CHLRE_09g386736v5 Cilia- and flagella-associated protein 44, Chlamydomonas reinhardtii

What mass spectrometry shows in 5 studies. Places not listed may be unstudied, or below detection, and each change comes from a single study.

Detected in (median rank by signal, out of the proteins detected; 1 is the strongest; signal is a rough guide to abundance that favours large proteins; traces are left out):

- cultured cells: rank 3300 of 8300 (2 studies, 2000 to 4600)

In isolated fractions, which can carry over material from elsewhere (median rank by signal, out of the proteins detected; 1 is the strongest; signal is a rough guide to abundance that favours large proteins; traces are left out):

- cultured cells, cilia: rank 58 of 820 (1 study)
- cilia: rank 74 of 1100 (1 study)

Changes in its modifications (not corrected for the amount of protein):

- S356 and/or S367 phosphorylation (CHLRE_09g386736v5): PetD ΔN vs wild type — Chlamydomonas reinhardtii cells — 1.9-fold lower (n=4)